## tccb (Cathepsin B-like protease), Trypanosoma cruzi

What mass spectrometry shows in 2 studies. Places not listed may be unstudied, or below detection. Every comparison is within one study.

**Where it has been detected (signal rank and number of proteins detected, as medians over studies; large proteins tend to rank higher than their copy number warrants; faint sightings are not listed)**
  cultured cells: #1100 of 2600 (2 studies, 700 to 1500)
  cultured cells (Trypanosoma cruzi with Rattus norvegicus): #1300 of 3100 (1 study)
  cultured cells: #1100 of 1900 (1 study)

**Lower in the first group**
  Trypanosoma cruzi Sylvio X10 cell culture-derived trypomastigotes from infected H9-C2 cardiomyocyte cultures vs Trypanosoma cruzi Sylvio X10 epimastigotes from axenic culture; cell-derived trypomastigotes vs epimastigotes: 1.9-fold (n=4)